# eif2s2, Eukaryotic translation initiation factor 2 subunit beta, Xenopus tropicalis [A0A803KHF0]

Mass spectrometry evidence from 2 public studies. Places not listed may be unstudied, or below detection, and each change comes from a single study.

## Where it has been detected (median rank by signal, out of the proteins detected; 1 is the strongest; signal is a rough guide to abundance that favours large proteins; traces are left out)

toe tip with claw	rank 720 of 2100 (1 study)
embryo	rank 800 of 1900 (1 study)
back skin	rank 1100 of 2100 (1 study)
toe tip	rank 1300 of 2300 (1 study)

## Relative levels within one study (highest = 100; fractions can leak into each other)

toe tip with claw 100, back skin 46, toe tip 29

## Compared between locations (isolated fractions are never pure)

clawed inner toe tips vs back skin [Xenopus tropicalis]: 2.1-fold higher (n=3)